## XP_017293633.1 (stathmin-like) in Kryptolebias marmoratus

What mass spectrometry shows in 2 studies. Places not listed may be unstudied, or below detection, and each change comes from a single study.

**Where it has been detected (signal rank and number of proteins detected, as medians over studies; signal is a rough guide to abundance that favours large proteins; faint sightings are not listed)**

  forebrain — no. 74 of 1200 (1 study)
  brain — no. 86 of 810 (1 study)
  gonad — no. 160 of 370 (1 study)